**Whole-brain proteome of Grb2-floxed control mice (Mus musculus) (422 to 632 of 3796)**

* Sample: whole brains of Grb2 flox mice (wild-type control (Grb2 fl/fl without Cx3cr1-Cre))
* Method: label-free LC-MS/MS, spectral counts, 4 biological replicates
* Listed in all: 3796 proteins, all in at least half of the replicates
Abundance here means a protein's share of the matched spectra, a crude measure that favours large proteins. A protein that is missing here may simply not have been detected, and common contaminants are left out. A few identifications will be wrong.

Adenylate kinase isoenzyme 1 (Ak1) [Q9R0Y5]: 510 ppm; Parkinson disease protein 7 homolog (Park7) [Q99LX0]: 510 ppm; Neurofascin (Nfasc) [Q810U3]: 510 ppm; Dynamin-3 (Dnm3) [Q8BZ98]: 510 ppm; Leukotriene A-4 hydrolase (Lta4h) [P24527]: 510 ppm; A-kinase anchor protein 5 (Akap5) [D3YVF0]: 510 ppm; Lon protease homolog, mitochondrial (Lonp1) [Q8CGK3]: 510 ppm; NADH dehydrogenase [ubiquinone] 1 alpha subcomplex subunit 9, mitochondrial (Ndufa9) [Q9DC69]: 510 ppm; Protein bassoon (Bsn) [O88737]: 510 ppm; 26S proteasome regulatory subunit 10B (Psmc6) [P62334]: 510 ppm; Neural cell adhesion molecule 2 (Ncam2) [O35136]: 510 ppm; Calcium/calmodulin-dependent protein kinase type IV (Camk4) [P08414]: 510 ppm.
Fatty acid-binding protein, brain (Fabp7) [P51880]: 510 ppm; cGMP-dependent 3',5'-cyclic phosphodiesterase (Pde2a) [Q922S4]: 510 ppm; Mitochondrial 2-oxoglutarate/malate carrier protein (Slc25a11) [Q9CR62]: 510 ppm; Neutral alpha-glucosidase AB (Ganab) [Q8BHN3]: 510 ppm; Serine/threonine-protein phosphatase PP1-beta catalytic subunit (Ppp1cb) [P62141]: 500 ppm; Heterogeneous nuclear ribonucleoprotein D0 (Hnrnpd) [Q60668]: 500 ppm; Isocitrate dehydrogenase [NADP], mitochondrial (Idh2) [P54071]: 500 ppm; Ubiquilin-2 (Ubqln2) [Q9QZM0]: 500 ppm; Pyridoxal kinase (Pdxk) [Q8K183]: 500 ppm; Succinate-semialdehyde dehydrogenase, mitochondrial (Aldh5a1) [Q8BWF0]: 500 ppm; Ezrin (Ezr) [P26040]: 500 ppm; Poly(rC)-binding protein 1 (Pcbp1) [P60335]: 500 ppm.
Serine/threonine-protein phosphatase 2A 55 kDa regulatory subunit B alpha isoform (Ppp2r2a) [Q6P1F6]: 500 ppm; FERM, ARHGEF and pleckstrin domain-containing protein 1 (Farp1) [F8VPU2]: 490 ppm; Cytosolic non-specific dipeptidase (Cndp2) [Q9D1A2]: 490 ppm; A-type potassium channel modulatory protein DPP6 (Dpp6) [Q9Z218]: 490 ppm; Glycerol-3-phosphate dehydrogenase 1-like protein (Gpd1l) [Q3ULJ0]: 490 ppm; F-actin-capping protein subunit beta (Capzb) [P47757]: 490 ppm; Transcription elongation factor A protein-like 5 (Tceal5) [Q8CCT4]: 490 ppm; Calbindin (Calb1) [P12658]: 490 ppm; Coatomer subunit gamma-1 (Copg1) [Q9QZE5]: 490 ppm; Glycine--tRNA ligase (Gars1) [Q9CZD3]: 480 ppm; Transcription intermediary factor 1-beta (Trim28) [Q62318]: 480 ppm; Calcineurin subunit B type 1 (Ppp3r1) [Q63810]: 480 ppm.
26S proteasome non-ATPase regulatory subunit 11 (Psmd11) [Q8BG32]: 480 ppm; Neurocan core protein (Ncan) [P55066]: 480 ppm; Glutamate receptor 2 (Gria2) [P23819]: 480 ppm; Transaldolase (Taldo1) [Q93092]: 480 ppm; Heterogeneous nuclear ribonucleoprotein A1 (Hnrnpa1) [P49312]: 480 ppm; Adenylyl cyclase-associated protein 2 (Cap2) [Q9CYT6]: 480 ppm; Phosphoserine aminotransferase (Psat1) [Q99K85]: 480 ppm; Ras-related protein Rab-14 (Rab14) [Q91V41]: 480 ppm; Vigilin (Hdlbp) [Q8VDJ3]: 480 ppm; Serine/arginine-rich splicing factor 1 (Srsf1) [Q6PDM2]: 480 ppm; Gamma-adducin (Add3) [Q9QYB5]: 480 ppm; Phenylalanine--tRNA ligase alpha subunit (Farsa) [Q8C0C7]: 480 ppm.
AP-1 complex subunit gamma-1 (Ap1g1) [P22892]: 480 ppm; Large ribosomal subunit protein eL6 (Rpl6) [P47911]: 480 ppm; Isoleucine--tRNA ligase, cytoplasmic (Iars1) [Q8BU30]: 480 ppm; Acetyl-CoA carboxylase 1 (Acaca) [Q5SWU9]: 470 ppm; Valine--tRNA ligase (Vars1) [Q9Z1Q9]: 470 ppm; Small ribosomal subunit protein uS5 (Rps2) [P25444]: 470 ppm; Nucleophosmin (Npm1) [Q61937]: 470 ppm; BAR/IMD domain-containing adapter protein 2 (Baiap2) [Q8BKX1]: 470 ppm; RNA-splicing ligase RtcB homolog (Rtcb) [Q99LF4]: 470 ppm; PC4 and SFRS1-interacting protein (Psip1) [Q99JF8]: 470 ppm; Metabotropic glycine receptor (Gpr158) [Q8C419]: 470 ppm; Active breakpoint cluster region-related protein (Abr) [Q5SSL4]: 470 ppm.
Microtubule-associated protein RP/EB family member 1 (Mapre1) [Q61166]: 470 ppm; Peripheral plasma membrane protein CASK (Cask) [O70589]: 470 ppm; AP-1 complex subunit mu-1 (Ap1m1) [P35585]: 470 ppm; Neurofilament heavy polypeptide (Nefh) [P19246]: 460 ppm; Ras-related protein Rab-3C (Rab3c) [P62823]: 460 ppm; Heterogeneous nuclear ribonucleoprotein H (Hnrnph1) [O35737]: 460 ppm; Large ribosomal subunit protein uL10 (Rplp0) [P14869]: 460 ppm; Carbonic anhydrase 2 (Ca2) [P00920]: 460 ppm; Copine-6 (Cpne6) [Q9Z140]: 460 ppm; Auxilin (Dnajc6) [Q80TZ3]: 460 ppm; Large ribosomal subunit protein uL18 (Rpl5) [P47962]: 450 ppm; Epidermal growth factor receptor substrate 15-like 1 (Eps15l1) [Q60902]: 450 ppm.
Aldo-keto reductase family 1 member A1 (Akr1a1) [Q9JII6]: 450 ppm; UDP-N-acetylglucosamine--peptide N-acetylglucosaminyltransferase 110 kDa subunit (Ogt) [Q8CGY8]: 450 ppm; Vesicle-associated membrane protein 2 (Vamp2) [P63044]: 450 ppm; Mitochondrial import receptor subunit TOM70 (Tomm70) [Q9CZW5]: 450 ppm; Myelin expression factor 2 (Myef2) [Q8C854]: 450 ppm; WD repeat-containing protein 47 (Wdr47) [Q8CGF6]: 450 ppm; Kinesin-like protein KIF2A (Kif2a) [P28740]: 450 ppm; Glycogen synthase kinase-3 beta (Gsk3b) [Q9WV60]: 450 ppm; Secretory carrier-associated membrane protein 1 (Scamp1) [Q8K021]: 450 ppm; Ras-related protein Rab-6A (Rab6a) [P35279]: 450 ppm; Protein PALS2 (Pals2) [Q9JLB0]: 450 ppm; Arginine--tRNA ligase, cytoplasmic (Rars1) [Q9D0I9]: 450 ppm.
Plexin-A4 (Plxna4) [Q80UG2]: 450 ppm; Hippocalcin-like protein 4 (Hpcal4) [Q8BGZ1]: 450 ppm; Calcium-transporting ATPase (Atp2b3) [Q0VF55]: 450 ppm; eIF5-mimic protein 2 (Bzw1) [Q9CQC6]: 450 ppm; Phenylalanine--tRNA ligase beta subunit (Farsb) [Q9WUA2]: 450 ppm; Ras GTPase-activating protein-binding protein 2 (G3bp2) [P97379]: 450 ppm; Eukaryotic translation initiation factor 3 subunit B (Eif3b) [Q8JZQ9]: 440 ppm; Isocitrate dehydrogenase [NAD] subunit gamma 1, mitochondrial (Idh3g) [P70404]: 440 ppm; Alpha-1,3/1,6-mannosyltransferase ALG2 (Alg2) [Q9DBE8]: 440 ppm; Glyoxalase domain-containing protein 4 (Glod4) [Q9CPV4]: 440 ppm; Phosphofurin acidic cluster sorting protein 1 (Pacs1) [Q8K212]: 440 ppm; Membrane-associated progesterone receptor component 1 (Pgrmc1) [O55022]: 440 ppm.
Aldehyde dehydrogenase X, mitochondrial (Aldh1b1) [Q9CZS1]: 440 ppm; Asparagine--tRNA ligase, cytoplasmic (Nars1) [Q8BP47]: 440 ppm; Serine/threonine-protein kinase mTOR (Mtor) [Q9JLN9]: 440 ppm; Nucleosome assembly protein 1-like 4 (Nap1l4) [Q78ZA7]: 440 ppm; HECT domain E3 ubiquitin protein ligase 4 (Hectd4) [E9Q2E4]: 440 ppm; ADP-ribosylation factor-like protein 8A (Arl8a) [Q8VEH3]: 440 ppm; Receptor-type tyrosine-protein phosphatase delta (Ptprd) [Q64487]: 440 ppm; Talin-1 (Tln1) [P26039]: 440 ppm; High mobility group protein B1 (Hmgb1) [P63158]: 440 ppm; Elongation factor 1-alpha 2 (Eef1a2) [P62631]: 440 ppm; Vinculin (Vcl) [Q64727]: 440 ppm; Heterogeneous nuclear ribonucleoprotein Q (Hnrnpr) [Q8VHM5]: 430 ppm.
Electron transfer flavoprotein subunit alpha, mitochondrial (Etfa) [Q99LC5]: 430 ppm; Kinesin light chain 1 (Klc1) [O88447]: 430 ppm; Disco-interacting protein 2 homolog B (Dip2b) [Q3UH60]: 430 ppm; C-1-tetrahydrofolate synthase, cytoplasmic (Mthfd1) [Q922D8]: 430 ppm; Transcriptional regulator protein Pur-beta (Purb) [O35295]: 430 ppm; Small ribosomal subunit protein uS17 (Rps11) [P62281]: 430 ppm; CLIP-associating protein 1 (Clasp1) [Q80TV8]: 430 ppm; Neural cell adhesion molecule L1-like protein (Chl1) [P70232]: 430 ppm; Sideroflexin-3 (Sfxn3) [Q91V61]: 430 ppm; Synaptic vesicle glycoprotein 2B (Sv2b) [Q8BG39]: 430 ppm; Dual specificity calcium/calmodulin-dependent 3',5'-cyclic nucleotide phosphodiesterase 1B (Pde1b) [Q01065]: 430 ppm; Huntingtin (Htt) [P42859]: 420 ppm.
Kinesin-1 heavy chain (Kif5b) [Q61768]: 420 ppm; NAD-dependent protein deacetylase sirtuin-2 (Sirt2) [Q8VDQ8]: 420 ppm; Proteasome subunit alpha type-3 (Psma3) [O70435]: 420 ppm; NSFL1 cofactor p47 (Nsfl1c) [Q9CZ44]: 420 ppm; Brevican core protein (Bcan) [Q61361]: 420 ppm; Dolichyl-diphosphooligosaccharide--protein glycosyltransferase subunit 2 (Rpn2) [Q9DBG6]: 420 ppm; SLIT-ROBO Rho GTPase-activating protein 3 (Srgap3) [Q812A2]: 420 ppm; Heterogeneous nuclear ribonucleoprotein Q (Syncrip) [Q7TMK9]: 420 ppm; Histone H1.4 (H1-4) [P43274]: 420 ppm; Phosphatidylinositol 4-phosphate 5-kinase type-1 gamma (Pip5k1c) [O70161]: 420 ppm; SERPINE1 mRNA-binding protein 1 (Serbp1) [Q9CY58]: 420 ppm; Glutathione S-transferase Mu 5 (Gstm5) [P48774]: 420 ppm.
Trifunctional enzyme subunit beta, mitochondrial (Hadhb) [Q99JY0]: 410 ppm; Capping protein inhibiting regulator of actin like (Cracdl) [E9Q3M9]: 410 ppm; Mitochondrial glutamate carrier 1 (Slc25a22) [Q9D6M3]: 410 ppm; Protocadherin 1 (Pcdh1) [F7BJK1]: 410 ppm; GTP-binding nuclear protein Ran (Ran) [P62827]: 410 ppm; Serine-threonine kinase receptor-associated protein (Strap) [Q9Z1Z2]: 410 ppm; Succinate dehydrogenase [ubiquinone] iron-sulfur subunit, mitochondrial (Sdhb) [Q9CQA3]: 410 ppm; Dipeptidyl peptidase 3 (Dpp3) [Q99KK7]: 410 ppm; Cytochrome c oxidase subunit 2 (Mtco2) [P00405]: 410 ppm; Peptidyl-prolyl cis-trans isomerase D (Ppid) [Q9CR16]: 410 ppm; Protein LYRIC (Mtdh) [Q80WJ7]: 410 ppm; Kinesin-like protein KIF21A (Kif21a) [Q9QXL2]: 410 ppm.
Ubiquitin carboxyl-terminal hydrolase 14 (Usp14) [Q9JMA1]: 410 ppm; Cullin-5 (Cul5) [Q9D5V5]: 410 ppm; Peptidyl-prolyl cis-trans isomerase B (Ppib) [P24369]: 410 ppm; Myotubularin-related protein 5 (Sbf1) [Q6ZPE2]: 410 ppm; Neuronal membrane glycoprotein M6-b (Gpm6b) [P35803]: 410 ppm; Early endosome antigen 1 (Eea1) [Q8BL66]: 410 ppm; Phosphatidylinositol-3-phosphatase SAC1 (Sacm1l) [Q9EP69]: 410 ppm; A-kinase anchor protein 12 (Akap12) [Q9WTQ5]: 410 ppm; Eukaryotic translation initiation factor 4B (Eif4b) [Q8BGD9]: 410 ppm; NADP-dependent malic enzyme (Me1) [P06801]: 410 ppm; Actin-binding protein WASF1 (Wasf1) [Q8R5H6]: 410 ppm; Serine/threonine-protein phosphatase 2A catalytic subunit beta isoform (Ppp2cb) [P62715]: 410 ppm.
AP-2 complex subunit sigma (Ap2s1) [P62743]: 410 ppm; Vacuolar protein sorting-associated protein 26B (Vps26b) [Q8C0E2]: 410 ppm; Proteasome adapter and scaffold protein ECM29 (Ecpas) [Q6PDI5]: 410 ppm; Disks large homolog 3 (Dlg3) [P70175]: 400 ppm; Fatty acid-binding protein, heart (Fabp3) [P11404]: 400 ppm; DCC-interacting protein 13-alpha (Appl1) [Q8K3H0]: 400 ppm; Eukaryotic translation initiation factor 3 subunit C (Eif3c) [Q8R1B4]: 400 ppm; Electrogenic sodium bicarbonate cotransporter 1 (Slc4a4) [O88343]: 400 ppm; Neurofibromin (Nf1) [Q04690]: 400 ppm; Synaptic vesicle membrane protein VAT-1 homolog (Vat1) [Q62465]: 400 ppm; Fatty acid-binding protein 5 (Fabp5) [Q05816]: 400 ppm; Tripartite motif-containing protein 2 (Trim2) [Q9ESN6]: 400 ppm.
Adhesion G protein-coupled receptor L1 (Adgrl1) [Q80TR1]: 400 ppm; Tyrosine-protein phosphatase non-receptor type substrate 1 (Sirpa) [P97797]: 400 ppm; Cyclin-G-associated kinase (Gak) [Q99KY4]: 400 ppm; Pre-mRNA-processing-splicing factor 8 (Prpf8) [Q99PV0]: 400 ppm; Phosphatidylinositol 5-phosphate 4-kinase type-2 beta (Pip4k2b) [Q80XI4]: 400 ppm; Large ribosomal subunit protein eL8 (Rpl7a) [P12970]: 400 ppm; Disks large homolog 2 (Dlg2) [Q91XM9]: 400 ppm; RAB11-binding protein RELCH (Relch) [Q148V7]: 400 ppm; Nuclear migration protein nudC (Nudc) [O35685]: 400 ppm; Guanylate cyclase soluble subunit beta-1 (Gucy1b1) [O54865]: 400 ppm; Glycogen phosphorylase, muscle form (Pygm) [Q9WUB3]: 390 ppm; ATP-dependent 6-phosphofructokinase, liver type (Pfkl) [P12382]: 390 ppm.
General vesicular transport factor p115 (Uso1) [Q9Z1Z0]: 390 ppm; Proteasome subunit beta type-4 (Psmb4) [P99026]: 390 ppm; Profilin-2 (Pfn2) [Q9JJV2]: 390 ppm; ATP-dependent RNA helicase A (Dhx9) [O70133]: 390 ppm; Regulator of nonsense transcripts 1 (Upf1) [Q9EPU0]: 390 ppm; TOM1-like protein 2 (Tom1l2) [Q5SRX1]: 380 ppm; UDP-glucose:glycoprotein glucosyltransferase 1 (Uggt1) [Q6P5E4]: 380 ppm; Acyl-coenzyme A thioesterase 9, mitochondrial (Acot9) [Q9R0X4]: 380 ppm; Cytoplasmic dynein 1 intermediate chain 1 (Dync1i1) [O88485]: 380 ppm; Neurexin-1 (Nrxn1) [Q9CS84]: 380 ppm; Astrocytic phosphoprotein PEA-15 (Pea15) [Q62048]: 380 ppm; Misshapen-like kinase 1 (Mink1) [Q9JM52]: 380 ppm.
Ubiquitin-conjugating enzyme E2 N (Ube2n) [P61089]: 380 ppm; 26S proteasome regulatory subunit 8 (Psmc5) [P62196]: 380 ppm; GMP synthase [glutamine-hydrolyzing] (Gmps) [Q3THK7]: 380 ppm; Platelet-activating factor acetylhydrolase IB subunit alpha2 (Pafah1b2) [Q61206]: 380 ppm; Carboxypeptidase E (Cpe) [Q00493]: 380 ppm; Transforming protein RhoA (Rhoa) [Q9QUI0]: 380 ppm; 6-phosphogluconate dehydrogenase, decarboxylating (Pgd) [Q9DCD0]: 380 ppm; Ubiquitin-protein ligase E3A (Ube3a) [O08759]: 380 ppm; Propionyl-CoA carboxylase alpha chain, mitochondrial (Pcca) [Q91ZA3]: 380 ppm; SLIT-ROBO Rho GTPase-activating protein 2 (Srgap2) [Q91Z67]: 380 ppm; DNA topoisomerase 2-beta (Top2b) [Q64511]: 380 ppm; Complex I assembly factor ACAD9, mitochondrial (Acad9) [Q8JZN5]: 380 ppm.
UV excision repair protein RAD23 homolog B (Rad23b) [P54728]: 380 ppm; Thiosulfate sulfurtransferase (Tst) [P52196]: 380 ppm; Eukaryotic translation initiation factor 4 gamma 2 (Eif4g2) [Q62448]: 380 ppm; Eukaryotic initiation factor 4A-I (Eif4a1) [P60843]: 380 ppm; Cyclin-dependent kinase 5 (Cdk5) [P49615]: 380 ppm; Small ribosomal subunit protein uS15 (Rps13) [P62301]: 380 ppm; Proteasome subunit beta type-1 (Psmb1) [O09061]: 380 ppm.